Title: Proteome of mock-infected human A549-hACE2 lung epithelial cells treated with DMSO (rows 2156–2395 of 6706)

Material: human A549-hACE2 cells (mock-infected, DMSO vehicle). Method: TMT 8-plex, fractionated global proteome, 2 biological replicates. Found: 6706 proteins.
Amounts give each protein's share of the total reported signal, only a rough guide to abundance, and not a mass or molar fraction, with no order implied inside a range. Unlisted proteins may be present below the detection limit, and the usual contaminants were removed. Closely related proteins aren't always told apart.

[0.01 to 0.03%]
gene	name
ABHD14B	Putative protein-lysine deacylase ABHD14B
ACSF3	Malonate--CoA ligase ACSF3, mitochondrial
ADD2	Beta-adducin
AGK	Acylglycerol kinase, mitochondrial
AGO2	Protein argonaute-2
AKT2	RAC-beta serine/threonine-protein kinase
ARGLU1	Arginine and glutamate-rich protein 1
ARHGEF2	Rho guanine nucleotide exchange factor 2
ARL3	ADP-ribosylation factor-like protein 3
ARSL	Arylsulfatase L
ATP6V1D	V-type proton ATPase subunit D
BAG5	BAG family molecular chaperone regulator 5
BICD2	Protein bicaudal D homolog 2
BOLA2	BolA-like protein 2
BTAF1	TATA-binding protein-associated factor 172
BYSL	Bystin
CA12	Carbonic anhydrase 12
CA2	Carbonic anhydrase 2
CALCOCO2	Calcium-binding and coiled-coil domain-containing protein 2
CAPG	Macrophage-capping protein
CAV1	Caveolin-1
CCDC86	Coiled-coil domain-containing protein 86
CDC16	Cell division cycle protein 16 homolog
CDC23	Cell division cycle protein 23 homolog
CDK5	Cyclin-dependent kinase 5
CEACAM5	Cell adhesion molecule CEACAM5
CENPB	Major centromere autoantigen B
CENPF	Centromere protein F
CHCHD4	Mitochondrial intermembrane space import and assembly protein 40
CHMP2B	Charged multivesicular body protein 2b
CHTOP	Chromatin target of PRMT1 protein
CNOT3	CCR4-NOT transcription complex subunit 3
COPS7A	COP9 signalosome complex subunit 7a
COQ5	2-methoxy-6-polyprenyl-1,4-benzoquinol methylase, mitochondrial
COQ9	Ubiquinone biosynthesis protein COQ9, mitochondrial
COX7A2	Cytochrome c oxidase subunit 7A2, mitochondrial
CRIP2	Cysteine-rich protein 2
CRTAP	Cartilage-associated protein
CSTF2	Cleavage stimulation factor subunit 2
CTCF	Transcriptional repressor CTCF
CXADR	Coxsackievirus and adenovirus receptor
CZIB	CXXC motif containing zinc binding protein
DAP3	Small ribosomal subunit protein mS29
DDX20	Probable ATP-dependent RNA helicase DDX20
DHCR24	Delta(24)-sterol reductase
DHX16	Pre-mRNA-splicing factor ATP-dependent RNA helicase DHX16
DHX37	Probable ATP-dependent RNA helicase DHX37
DHX38	Pre-mRNA-splicing factor ATP-dependent RNA helicase PRP16
DLG5	Disks large homolog 5
DNAAF10	Dynein axonemal assembly factor 10
DNAJA3	DnaJ homolog subfamily A member 3, mitochondrial
DNAJC10	DnaJ homolog subfamily C member 10
DNAJC3	DnaJ homolog subfamily C member 3
DUSP23	Dual specificity protein phosphatase 23
DUSP3	Dual specificity protein phosphatase 3
EHBP1L1	EH domain-binding protein 1-like protein 1
EIF1AY	Eukaryotic translation initiation factor 1A, Y-chromosomal
EIF2B3	Translation initiation factor eIF2B subunit gamma
EIF2D	Eukaryotic translation initiation factor 2D
EMC7	Endoplasmic reticulum membrane protein complex subunit 7
ERLEC1	Endoplasmic reticulum lectin 1
EWSR1	RNA-binding protein EWS
EXOSC7	Exosome complex component RRP42
EXOSC8	Exosome complex component RRP43
FAHD2A/FAHD2B	Oxaloacetate tautomerase FAHD2A, mitochondrial
FAM114A1	Protein NOXP20
FAM114A2	Protein FAM114A2
FAM91A1	Protein FAM91A1
FAT1	Protocadherin Fat 1
FKBP2	Peptidyl-prolyl cis-trans isomerase FKBP2
FKBP8	Peptidyl-prolyl cis-trans isomerase FKBP8
FNBP1L	Formin-binding protein 1-like
FOXK1	Forkhead box protein K1
GATD3	Glutamine amidotransferase-like class 1 domain-containing protein 3, mitochondrial
GLB1	Beta-galactosidase
GLMN	Glomulin
GMPR2	GMP reductase 2
GNAI1	Guanine nucleotide-binding protein G(i) subunit alpha-1
GNAI2	Guanine nucleotide-binding protein G(i) subunit alpha-2
GNL1	Guanine nucleotide-binding protein-like 1
GORASP2	Golgi reassembly-stacking protein 2
GPHN	Gephyrin
GRAMD1A	Protein Aster-A
HAGH	Hydroxyacylglutathione hydrolase, mitochondrial
HAT1	Histone acetyltransferase type B catalytic subunit
HECTD3	E3 ubiquitin-protein ligase HECTD3
HEXIM1	Protein HEXIM1
HINT2	Adenosine 5'-monophosphoramidase HINT2
HMGCL	Hydroxymethylglutaryl-CoA lyase, mitochondrial
HTT	Huntingtin
IFT27	Intraflagellar transport protein 27 homolog
IKBKG	NF-kappa-B essential modulator
IRGQ	Immunity-related GTPase family Q protein
ISCU	Iron-sulfur cluster assembly enzyme ISCU
ISOC1	Isochorismatase domain-containing protein 1
ITGA2	Integrin alpha-2
ITPRID2	Protein ITPRID2
ITSN2	Intersectin-2
IWS1	Protein IWS1 homolog
JAK1	Tyrosine-protein kinase JAK1
KIDINS220	Kinase D-interacting substrate of 220 kDa
KPNA1	Importin subunit alpha-5
KRI1	Protein KRI1 homolog
L2HGDH	L-2-hydroxyglutarate dehydrogenase, mitochondrial
LAMP1	Lysosome-associated membrane glycoprotein 1
LBR	Delta(14)-sterol reductase LBR
LGALS3	Galectin-3
LRRFIP2	Leucine-rich repeat flightless-interacting protein 2
LUC7L	Putative RNA-binding protein Luc7-like 1
LZIC	Protein LZIC
MAGOHB	Protein mago nashi homolog 2
MAP1S	Microtubule-associated protein 1S
MAP3K20	Mitogen-activated protein kinase kinase kinase 20
MBNL1	Muscleblind-like protein 1
METTL16	RNA N(6)-adenosine-methyltransferase METTL16
MFF	Mitochondrial fission factor
MFN1	Mitofusin-1
MMAB	Corrinoid adenosyltransferase MMAB
MMUT	Methylmalonyl-CoA mutase, mitochondrial
MRPL13	Large ribosomal subunit protein uL13m
MRPL3	Large ribosomal subunit protein uL3m
MRPL41	Large ribosomal subunit protein mL41
MRPL58	Large ribosomal subunit protein mL62
MRPS10	Small ribosomal subunit protein uS10m
MRPS2	Small ribosomal subunit protein uS2m
MRPS27	Small ribosomal subunit protein mS27
MRRF	Ribosome-recycling factor, mitochondrial
MRTFB	Myocardin-related transcription factor B
MTX1	Metaxin-1
MUC13	Mucin-13
MUC5AC	Mucin-5AC
MVK	Mevalonate kinase
MYO9B	Unconventional myosin-IXb
NCLN	BOS complex subunit NCLN
NDUFA11	NADH dehydrogenase [ubiquinone] 1 alpha subcomplex subunit 11
NDUFA8	NADH dehydrogenase [ubiquinone] 1 alpha subcomplex subunit 8
NEDD1	Protein NEDD1
NEDD8-MDP1	Magnesium-dependent phosphatase 1
NFKB2	Nuclear factor NF-kappa-B p100 subunit
NHERF2	Na(+)/H(+) exchange regulatory cofactor NHE-RF2
NIPSNAP1	Protein NipSnap homolog 1
NMI	N-myc-interactor
NOL10	Nucleolar protein 10
NOSIP	Nitric oxide synthase-interacting protein
NQO2	Ribosyldihydronicotinamide dehydrogenase [quinone]
NRP1	Neuropilin-1
NSUN5	28S rRNA (cytosine-C(5))-methyltransferase
NUDCD3	NudC domain-containing protein 3
NUDT9	ADP-ribose pyrophosphatase, mitochondrial
NUP62	Nuclear pore glycoprotein p62
ORC4	Origin recognition complex subunit 4
PBXIP1	Pre-B-cell leukemia transcription factor-interacting protein 1
PFDN1	Prefoldin subunit 1
PFKFB2	6-phosphofructo-2-kinase/fructose-2,6-bisphosphatase 2
PHF3	PHD finger protein 3
PHF5A	PHD finger-like domain-containing protein 5A
PHKA1	Phosphorylase b kinase regulatory subunit alpha, skeletal muscle isoform
PLCB3	1-phosphatidylinositol 4,5-bisphosphate phosphodiesterase beta-3
PLCD3	1-phosphatidylinositol 4,5-bisphosphate phosphodiesterase delta-3
PLD1	Phospholipase D1
PLGRKT	Plasminogen receptor (KT)
POF1B	Protein POF1B
POLDIP2	Polymerase delta-interacting protein 2
POLR1E	DNA-directed RNA polymerase I subunit RPA49
PPIH	Peptidyl-prolyl cis-trans isomerase H
PPIL1	Peptidyl-prolyl cis-trans isomerase-like 1
PPP3CA	Protein phosphatase 3 catalytic subunit alpha
PPP4R2	Serine/threonine-protein phosphatase 4 regulatory subunit 2
PPWD1	Peptidylprolyl isomerase domain and WD repeat-containing protein 1
PRKCI	Protein kinase C iota type
PRORP	Mitochondrial ribonuclease P catalytic subunit
PSME3IP1	PSME3-interacting protein
PTGR2	Prostaglandin reductase 2
PTMS	Parathymosin
PTPN12	Tyrosine-protein phosphatase non-receptor type 12
PTRH2	Peptidyl-tRNA hydrolase 2, mitochondrial
PWP1	Periodic tryptophan protein 1 homolog
PXN	Paxillin
QNG1	Queuosine 5'-phosphate N-glycosylase/hydrolase
RAB12	Ras-related protein Rab-12
RABEP1	Rab GTPase-binding effector protein 1
RALGAPA1	Ral GTPase-activating protein subunit alpha-1
RANBP3	Ran-binding protein 3
RAVER1	Ribonucleoprotein PTB-binding 1
RBM15	RNA-binding protein 15
RFC1	Replication factor C subunit 1
RFC4	Replication factor C subunit 4
RICTOR	Rapamycin-insensitive companion of mTOR
RNMT	mRNA cap guanine-N(7) methyltransferase
RPRD1B	Regulation of nuclear pre-mRNA domain-containing protein 1B
RPRD2	Regulation of nuclear pre-mRNA domain-containing protein 2
RTF1	RNA polymerase-associated protein RTF1 homolog
S100A13	Protein S100-A13
SAAL1	Protein SAAL1
SAP18	Histone deacetylase complex subunit SAP18
SCAMP3	Secretory carrier-associated membrane protein 3
SCCPDH	Saccharopine dehydrogenase-like oxidoreductase
SCRN2	Secernin-2
SDCBP	Syntenin-1
SEC23B	Protein transport protein Sec23B
SGTA	Small glutamine-rich tetratricopeptide repeat-containing protein alpha
SH2D4A	SH2 domain-containing protein 4A
SLC12A4	Solute carrier family 12 member 4
SLC25A12	Electrogenic aspartate/glutamate antiporter SLC25A12, mitochondrial
SMC6	Structural maintenance of chromosomes protein 6
SMG8	Nonsense-mediated mRNA decay factor SMG8
SNX27	Sorting nexin-27
SPECC1L	Cytospin-A
SRGAP1	SLIT-ROBO Rho GTPase-activating protein 1
SRSF11	Serine/arginine-rich splicing factor 11
STK38	Serine/threonine-protein kinase 38
STRN3	Striatin-3
SUMF2	Inactive C-alpha-formylglycine-generating enzyme 2
SVIL	Supervillin
TBL3	Transducin beta-like protein 3
TERF2IP	Telomeric repeat-binding factor 2-interacting protein 1
TIGAR	Fructose-2,6-bisphosphatase TIGAR
TMED4	Transmembrane emp24 domain-containing protein 4
TOM1L1	TOM1-like protein 1
TOMM22	Mitochondrial import receptor subunit TOM22 homolog
TRIP10	Cdc42-interacting protein 4
TRIP4	Activating signal cointegrator 1
TTC19	Tetratricopeptide repeat protein 19, mitochondrial
TTC27	Tetratricopeptide repeat protein 27
U2AF1	Splicing factor U2AF 35 kDa subunit
UBE4B	Ubiquitin conjugation factor E4 B
UBR2	E3 ubiquitin-protein ligase UBR2
UBR7	Putative E3 ubiquitin-protein ligase UBR7
UFM1	Ubiquitin-fold modifier 1
UQCRH/UQCRHL	Cytochrome b-c1 complex subunit 6, mitochondrial
UTP18	U3 small nucleolar RNA-associated protein 18 homolog
VCPIP1	Deubiquitinating protein VCPIP1
VPS16	Vacuolar protein sorting-associated protein 16 homolog
VPS18	Vacuolar protein sorting-associated protein 18 homolog
VPS33A	Vacuolar protein sorting-associated protein 33A
VPS51	Vacuolar protein sorting-associated protein 51 homolog
WDR43	WD repeat-containing protein 43
ZC3H11A	Zinc finger CCCH domain-containing protein 11A
ZPR1	Zinc finger protein ZPR1
ZRANB2	Zinc finger Ran-binding domain-containing protein 2